Sus scrofa LRP5 (Low-density lipoprotein receptor-related protein) [F1RVQ4]

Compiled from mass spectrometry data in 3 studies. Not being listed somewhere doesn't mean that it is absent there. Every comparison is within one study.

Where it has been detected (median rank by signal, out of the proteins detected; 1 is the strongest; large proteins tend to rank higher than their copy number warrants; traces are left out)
• pancreatic ductal organoids: no. 2200 of 8300 (1 study)
• peripheral blood mononuclear cells: no. 1800 of 2800 (1 study)
• anterior pituitary cells: no. 4200 of 6400 (1 study)